**Homo sapiens DICER1 (Endoribonuclease Dicer) (entries 1 to 246 of 493)**

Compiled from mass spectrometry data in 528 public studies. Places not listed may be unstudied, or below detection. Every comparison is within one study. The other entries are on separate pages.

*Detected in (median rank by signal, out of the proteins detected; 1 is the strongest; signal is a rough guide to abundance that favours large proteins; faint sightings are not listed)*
TEX cells | no. 540 of 6800 (1 study)
iPSC-derived neuronal cells | no. 620 of 7600 (1 study)
D283 Med cells | no. 750 of 9600 (1 study)
NCI-H929 cells | no. 770 of 8500 (1 study)
HMy2.C1R cells | no. 860 of 7700 (1 study)
KBM-7 cells | no. 860 of 7500 (1 study)
SK-MEL-28 cells | no. 1100 of 11000 (1 study)
iPSC-derived neural cells | no. 970 of 8300 (1 study)
JJN-3 cells | no. 990 of 8400 (1 study)
NCI-H1568 cells | no. 1100 of 7200 (1 study)
LM2 cells | no. 1100 of 7400 (1 study)
urothelial cells (Homo sapiens with BK polyomavirus) | no. 1200 of 7500 (1 study)
urothelial cells | no. 1200 of 7500 (1 study)
T2 cells | no. 980 of 4700 (1 study)
SET-2 cells | no. 1100 of 5900 (1 study)
fibroblasts (Homo sapiens with Murine respirovirus) | no. 1300 of 7300 (1 study)
renal proximal tubular epithelial cells (Homo sapiens with BK polyomavirus) | no. 1400 of 7500 (1 study)
lentoid bodies | no. 1500 of 8700 (1 study)
MDA-MB-231-LM2 cells | no. 1200 of 5600 (1 study)
fibroblasts | no. 1400 of 7000 (2 studies, 1300 to 1500)
SW1463 cells | no. 1500 of 8600 (1 study)
SK-BR-3 cells | no. 1200 of 5600 (1 study)
renal proximal tubular epithelial cells | no. 1400 of 7500 (1 study)
cultured breast cell line | no. 1500 of 6900 (1 study)
pleura | no. 1300 of 5500 (1 study)
RS4;11 cells | no. 1400 of 5800 (1 study)
Hep3B2.1-7 cells | no. 1500 of 6600 (1 study)
HEK293T cells (Homo sapiens with Severe acute respiratory syndrome coronavirus 2) | no. 1300 of 5200 (1 study)
fibroblasts (Homo sapiens with Human betaherpesvirus 5) | no. 1500 of 6900 (1 study)
GP2d cells | no. 1500 of 6200 (1 study)
embryoid bodies | no. 1600 of 7200 (1 study)
induced neurons | no. 1600 of 6700 (4 studies, 1300 to 2000)
KG-1a cells | no. 1500 of 6000 (1 study)
HEL92.1.7 cells | no. 1500 of 5800 (1 study)
RC-K8 cells | no. 1800 of 7800 (1 study)
THP-1 macrophages (Homo sapiens with Vaccinia virus) | no. 1700 of 7200 (1 study)
HFFF-TERT fibroblasts (Homo sapiens with Human betaherpesvirus 5) | no. 1700 of 7000 (2 studies, 1300 to 2000)
BT-474 cells | no. 1600 of 6100 (3 studies, 1300 to 5300)
PLB-985 cells | no. 1600 of 5900 (1 study)
cancer cell lines | no. 1700 of 6900 (2 studies, 920 to 2400)
EOL-1 cells | no. 1600 of 5900 (1 study)
Caco-2 cells | no. 1700 of 7100 (2 studies, 880 to 2600)
giant cell tumor of bone cells | no. 1700 of 7000 (1 study)
Mono-Mac-6 cells | no. 1600 of 6000 (1 study)
MM6 cells | no. 1600 of 5900 (1 study)
KG-1 cells | no. 1700 of 6000 (1 study)
SIG-M5 cells | no. 1700 of 5800 (1 study)
A549 cells (Homo sapiens with Simian adenovirus Y25 with Severe acute respiratory syndrome coronavirus 2) | no. 1800 of 6400 (1 study)
NB4 cells | no. 1700 of 6000 (1 study)
HFFF-TERT fibroblasts (Homo sapiens with human cytomegalovirus) | no. 1700 of 5800 (1 study)
neural stem cell spheroids | no. 1100 of 2600 (1 study)
OCI-AML5 cells | no. 1700 of 5900 (1 study)
Kasumi-1 cells | no. 1700 of 5900 (1 study)
SNU-423 cells | no. 1800 of 6600 (1 study)
SKM-1 cells | no. 1800 of 6000 (1 study)
HFFF-TERT fibroblasts | no. 1900 of 6900 (2 studies, 1700 to 2100)
iPSC-derived neurons | no. 1900 of 6900 (5 studies, 1200 to 3600)
HFFF-TERT fibroblasts (Homo sapiens with Vaccinia virus) | no. 1900 of 6900 (2 studies, 1700 to 2200)
osteosarcoma cells | no. 2000 of 7100 (1 study)
UT-7 cells | no. 1800 of 5900 (1 study)
kidney tubular epithelial cells | no. 2300 of 9200 (1 study)
SCaBER cells | no. 1800 of 5400 (1 study)
SD-1 cells | no. 1800 of 5700 (1 study)
LS1034 cells | no. 2200 of 7900 (1 study)
organotypic epidermis | no. 2000 of 6700 (1 study)
HMC3 cells | no. 2200 of 8100 (2 studies, 1300 to 3100)
TT cells | no. 2200 of 8100 (1 study)
patient-derived tumoroids | no. 2000 of 6600 (1 study)
NCI-H292 cells | no. 1900 of 6000 (1 study)
MCF7 and T47D cells | no. 2100 of 7400 (1 study)
THP-1 macrophages | no. 2000 of 6300 (2 studies, 1600 to 2300)
ovarian clear cell carcinoma cells | no. 1900 of 6100 (1 study)
brain organoids (Homo sapiens with Oropouche virus) | no. 1800 of 5200 (1 study)
A549 cells (Homo sapiens with Influenza A virus) | no. 2300 of 8600 (3 studies, 1400 to 3400)
NALM-6 cells | no. 2200 of 8100 (1 study)
OECM-1 cells | no. 2100 of 6700 (1 study)
RT-112 cells | no. 1300 of 2600 (1 study)
HSMM-C3 cells | no. 1700 of 4100 (1 study)
bone marrow mesenchymal stem cells | no. 2200 of 7100 (1 study)
ARPE-19 cells | no. 2400 of 8300 (1 study)
osteoblasts | no. 2200 of 7100 (1 study)
olfactory neuroepithelial cells | no. 1400 of 2900 (1 study)
RKO cells | no. 2200 of 7000 (3 studies, 2200 to 3100)
macrophages | no. 1600 of 3600 (2 studies, 1200 to 2000)
fibroblasts (Homo sapiens with human cytomegalovirus) | no. 2200 of 6600 (1 study)
ML-2 cells | no. 2100 of 5800 (1 study)
cancer-associated fibroblasts | no. 2200 of 6400 (1 study)
pancreatic duct-like organoids | no. 1900 of 5200 (2 studies, 1900 to 2000)
HFFF2 cells (Homo sapiens with Human betaherpesvirus 5) | no. 2300 of 6800 (1 study)
KYSE-270 cells | no. 2500 of 8300 (1 study)
Ramos cells | no. 2200 of 6600 (3 studies, 1900 to 2300)
293T cells | no. 2400 of 7600 (1 study)
293T cells (Homo sapiens with Severe acute respiratory syndrome coronavirus 2) | no. 2400 of 7600 (1 study)
1321N1 cells | no. 2900 of 11000 (1 study)
LS180 cells | no. 2900 of 11000 (1 study)
OCI-AML3 cells | no. 2200 of 6000 (1 study)
iPSC-derived astrocytes (Homo sapiens with JC polyomavirus) | no. 2500 of 7600 (1 study)
OCI-Ly1 cells | no. 2500 of 7900 (1 study)
MCF-7 cells | no. 2400 of 7000 (14 studies, middle half 2200 to 3300)
induced pluripotent stem cells | no. 2500 of 7700 (15 studies, middle half 2100 to 3400)
BT-20 cells | no. 2600 of 8100 (1 study)
PL-21 cells | no. 2200 of 5700 (1 study)
mesangial cells | no. 2400 of 6800 (1 study)
OCI-AML2 cells | no. 2300 of 6100 (1 study)
lymphoma cell lines | no. 2800 of 9100 (1 study)
MDA-MB-468 cells | no. 2400 of 6700 (3 studies, 1200 to 4500)
embryonic stem cells | no. 2500 of 7200 (5 studies, 1600 to 4500)
A2780 cells | no. 2500 of 7300 (3 studies, 2300 to 3200)
A549-hACE2 cells (Homo sapiens with Severe acute respiratory syndrome coronavirus 2) | no. 2400 of 6700 (1 study)
143B cells | no. 2000 of 4500 (1 study)
blood platelets | no. 1900 of 4100 (1 study)
midbrain organoids | no. 2400 of 6300 (1 study)
placenta barrier model | no. 2500 of 7000 (1 study)
ME-1 cells | no. 2300 of 5800 (1 study)
SW1990 cells | no. 2500 of 7000 (1 study)
Flp-In T-REx 293 cells | no. 2800 of 8300 (1 study)
A549-hACE2 cells | no. 2500 of 6700 (1 study)
foreskin fibroblasts | no. 2600 of 7200 (1 study)
SU.86.86 cells | no. 2700 of 7900 (1 study)
iPSC-derived cardioids | no. 2100 of 4600 (1 study)
low-grade serous ovarian cancer cells | no. 1800 of 3400 (1 study)
HFFF2 cells | no. 2500 of 6700 (1 study)
WM239A cells | no. 2600 of 7200 (1 study)
neural stem cells | no. 2800 of 8400 (2 studies, 2700 to 2900)
brain microvascular endothelial cells | no. 2100 of 4500 (4 studies, 1200 to 4700)
U937 cells | no. 2400 of 6100 (4 studies, 990 to 3900)
BE(2)-C cells | no. 2300 of 5400 (2 studies, 1600 to 3000)
stem cell-derived cerebral organoids | no. 2300 of 5600 (1 study)
iPSC-derived myoblasts | no. 2400 of 5700 (1 study)
iPSC-derived podocytes | no. 1800 of 3400 (1 study)
T47D cells | no. 2500 of 6200 (2 studies, 1100 to 3900)
HK-2 cells (Homo sapiens with Severe acute respiratory syndrome coronavirus 2) | no. 2100 of 4300 (1 study)
iPSC-derived macrophages | no. 2700 of 7200 (2 studies, 2400 to 3000)
OVCAR-8 cells | no. 2500 of 6000 (1 study)
KCNR cells | no. 3000 of 8700 (1 study)
CD4+ T cells | no. 2800 of 7700 (2 studies, 1500 to 4200)
MOLM-13 cells | no. 2400 of 5800 (3 studies, 2100 to 5800)
Calu-3 cells (Homo sapiens with Severe acute respiratory syndrome coronavirus 2) | no. 2800 of 7400 (2 studies, 2600 to 3000)
aortic smooth muscle cells | no. 2300 of 5300 (1 study)
neural progenitor cells | no. 2800 of 7500 (2 studies, 2600 to 3000)
EA.hy926 cells | no. 2900 of 7900 (2 studies, 2600 to 3100)
Expi293F cells | no. 1900 of 3400 (1 study)
iPSC-derived endothelial cells | no. 2700 of 6700 (1 study)
T-REx-293 cells | no. 2700 of 7100 (2 studies, 1700 to 3800)
MIA PaCa-2 cells | no. 2700 of 6500 (4 studies, 1600 to 4200)
hTERT RPE-1 cells | no. 2900 of 7800 (2 studies, 2000 to 3800)
esophagus | no. 2600 of 6000 (1 study)
HEK293T cells | no. 2600 of 6300 (30 studies, middle half 1800 to 3300)
A549 cells (Homo sapiens with Influenza B virus) | no. 2400 of 5300 (1 study)
hESC-derived organoids | no. 2800 of 7200 (1 study)
iPSC-derived microglia | no. 2700 of 6700 (2 studies, 1900 to 3500)
pluripotent stem cell-derived neurons | no. 2100 of 4100 (1 study)
TIG-3 cells | no. 2700 of 6700 (1 study)
Mast97 cells | no. 3100 of 8700 (1 study)
HT-1080 cells | no. 3100 of 8500 (2 studies, 2700 to 3500)
iPSC-derived midbrain progenitor cells | no. 2700 of 6700 (1 study)
T-ALL cells | no. 2900 of 7500 (1 study)
RCC4 cells | no. 2700 of 6300 (1 study)
MM.1S cells | no. 2600 of 5900 (5 studies, 1800 to 4000)
COR-L24 cells | no. 3100 of 8500 (1 study)
HAP1 cells | no. 2900 of 7100 (11 studies, middle half 1800 to 3400)
SCC13 cells | no. 2300 of 4400 (1 study)
SEM cells | no. 3100 of 8100 (1 study)
RPMI-8226 cells | no. 2700 of 6200 (2 studies, 2600 to 2800)
HaCaT cells | no. 3200 of 8400 (3 studies, 2100 to 5300)
A673 cells | no. 2700 of 5900 (2 studies, 2300 to 3000)
head and neck squamous cell carcinoma tumor | no. 3300 of 9200 (1 study)
colorectal cancer organoids | no. 2800 of 6300 (2 studies, 1700 to 3800)
A549-ACE2 cells (Homo sapiens with Severe acute respiratory syndrome coronavirus 2) | no. 2600 of 5700 (2 studies, 2100 to 3200)
H1299 cells | no. 3000 of 7500 (2 studies, 2700 to 3300)
myotubes | no. 2400 of 4800 (1 study)
MRC-5 cells (Homo sapiens with Simian adenovirus Y25 with Severe acute respiratory syndrome coronavirus 2) | no. 2700 of 5900 (1 study)
iPSC-derived cardiac cells | no. 2900 of 6800 (1 study)
H9 embryonic stem cells | no. 2400 of 4600 (1 study)
RD cells | no. 3100 of 7700 (2 studies, 1500 to 4800)
colon cancer cells | no. 2800 of 6100 (1 study)
CCRF-CEM cells | no. 2200 of 3600 (1 study)
MO3.13 cells | no. 2000 of 3100 (1 study)
MDA-MB-231 cells | no. 2900 of 6400 (14 studies, middle half 1700 to 3500)
DAOY cells | no. 3000 of 7000 (1 study)
HL-60 cells | no. 2700 of 5700 (3 studies, 1400 to 3200)
cortical organoids | no. 2700 of 5400 (2 studies, 2100 to 3200)
Caco-2 cells (Homo sapiens with Severe acute respiratory syndrome coronavirus 2) | no. 2500 of 4900 (3 studies, 2000 to 3000)
SNU-C5 cells (Homo sapiens with Escherichia coli) | no. 3500 of 9100 (1 study)
MRC-5 cells | no. 2800 of 5900 (1 study)
iPS cells | no. 2400 of 4300 (3 studies, 2100 to 5600)
P12-ICHIKAWA cells | no. 2100 of 3300 (1 study)
monocyte-derived macrophages | no. 2800 of 5700 (4 studies, 2000 to 3800)
LUHMES cells | no. 2500 of 4700 (2 studies, 2200 to 2800)
A375 cells | no. 3300 of 8100 (3 studies, 2900 to 5300)
RH36 cells | no. 2400 of 4300 (1 study)
K029A cells | no. 3000 of 6600 (1 study)
HEK293 cells | no. 3100 of 7100 (29 studies, middle half 1900 to 3700)
SNU-C5 cells | no. 3300 of 8000 (1 study)
DU145 cells | no. 2900 of 6200 (2 studies, 1700 to 4100)
peripheral blood mononuclear cells | no. 2900 of 5900 (3 studies, 2700 to 3100)
trophoblast stem cells | no. 2700 of 5200 (2 studies, 1100 to 4200)
CD34+ hematopoietic stem/progenitor cells | no. 3100 of 7000 (1 study)
lung | no. 3700 of 9800 (2 studies, 2900 to 4500)
SUP-T1 cells | no. 2100 of 3100 (1 study)
Huh7 cells (Homo sapiens with Severe acute respiratory syndrome coronavirus 2) | no. 3200 of 7600 (1 study)
Calu-3 cells | no. 3200 of 7400 (1 study)
VL-17A cells | no. 2900 of 6100 (1 study)
dermal microvascular endothelial cells | no. 3000 of 6500 (1 study)
MAST109 cells | no. 3500 of 8700 (1 study)
bronchial epithelial cells | no. 2800 of 5500 (1 study)
A549-ACE2 cells | no. 2900 of 5700 (2 studies, 2200 to 3600)
keratinocytes | no. 2500 of 4300 (1 study)
cerebral organoids | no. 3300 of 7200 (4 studies, 2200 to 3800)
SW620 cells | no. 3400 of 7900 (1 study)
MEL202 R625G-DEG cells | no. 3500 of 7900 (1 study)
bronchoalveolar lavage fluid | no. 2600 of 4600 (1 study)
HepG2 cells | no. 3300 of 7000 (16 studies, middle half 2500 to 3600)
MD55A3 cells | no. 3400 of 7700 (1 study)
bronchial epithelial cells (Homo sapiens with Severe acute respiratory syndrome-related coronavirus) | no. 2900 of 5400 (1 study)
HEK293 Flp-In cells | no. 3600 of 8400 (1 study)
mammary epithelial and breast cancer cell lines | no. 2600 of 4300 (1 study)
mesenchymal stem cells | no. 3300 of 6900 (2 studies, 3000 to 3700)
LP-1 cells | no. 3600 of 8100 (1 study)
MV4-11 cells | no. 3500 of 7700 (2 studies, 2000 to 5100)
SK-N-BE(2) cells (Homo sapiens with Human alphaherpesvirus 3) | no. 3000 of 5600 (1 study)
monocytes | no. 2400 of 3400 (1 study)
QBI-293 cells | no. 3400 of 7000 (1 study)
kidney organoids | no. 2600 of 4200 (1 study)
THP-1 cells | no. 3200 of 6100 (6 studies, 1800 to 4100)
pancreatic neuroendocrine neoplasm | no. 3400 of 7000 (1 study)
HaCaT cells (Homo sapiens with Human alphaherpesvirus 1) | no. 3100 of 5800 (1 study)
iPSC-derived cortical neurons | no. 3000 of 5500 (2 studies, 1800 to 4300)
tumor | no. 3300 of 6200 (1 study)
K562 cells | no. 3500 of 7000 (13 studies, middle half 2500 to 3900)
MOLT-4 cells | no. 3100 of 5600 (2 studies, 2400 to 3900)
iPSC-derived astrocytes | no. 3500 of 6900 (2 studies, 2900 to 4000)
A549 cells (Homo sapiens with Severe acute respiratory syndrome coronavirus 2) | no. 3200 of 6000 (2 studies, 3000 to 3500)
NCI-H2030 cells | no. 3300 of 6200 (1 study)
Flp-In 293 cells | no. 3700 of 7700 (1 study)
OV81.2 cells | no. 3600 of 7200 (1 study)
monocyte-derived mature dendritic cells (Homo sapiens with Human alphaherpesvirus 1) | no. 2600 of 3900 (1 study)
SH-SY5Y cells | no. 3800 of 8000 (10 studies, middle half 3200 to 4800)
PSN1 cells | no. 4000 of 8900 (1 study)
iPSC-derived cardiomyocytes | no. 3400 of 6500 (3 studies, 2800 to 4200)
prostate cancer cells | no. 4200 of 9600 (1 study)
NIH:OVCAR-3 cells | no. 3000 of 4900 (1 study)
heart left ventricle | no. 3100 of 5300 (2 studies, 1500 to 4700)
trophectoderm-like cells | no. 4000 of 8600 (1 study)
SW480 cells | no. 3700 of 7400 (6 studies, 1900 to 5100)
Panc-1 cells | no. 3500 of 6600 (5 studies, 1700 to 4300)